# Os04g0650800 D-3-phosphoglycerate dehydrogenase, Oryza sativa [Q7XMP6]

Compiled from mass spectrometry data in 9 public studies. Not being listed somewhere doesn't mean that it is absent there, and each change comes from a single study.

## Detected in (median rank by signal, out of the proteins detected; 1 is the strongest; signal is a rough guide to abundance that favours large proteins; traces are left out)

cultured cells  #90 of 1900 (1 study)
seed  #220 of 6000 (1 study)
shoot  #260 of 4300 (1 study)
shoot (Oryza sativa with Rhizoctonia solani)  #270 of 4300 (1 study)
seedling  #340 of 4200 (1 study)
leaf  #830 of 7700 (4 studies, 220 to 3000)
leaf (Oryza sativa with Schizotetranychus oryzae)  #350 of 510 (1 study)

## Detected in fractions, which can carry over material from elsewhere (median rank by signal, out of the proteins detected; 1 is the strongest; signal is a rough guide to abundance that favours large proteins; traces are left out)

mature grain, starch granules  #290 of 1200 (1 study)
shoot, extracellular vesicles  #980 of 3900 (1 study)

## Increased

Schizotetranychus oryzae infestation vs control, in leaves of greenhouse-grown Oryza sativa cv. Nipponbare plants: 1.7-fold (n=3)

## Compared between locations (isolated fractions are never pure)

seed vs leaf, in Oryza sativa: 1.6-fold higher (n=3)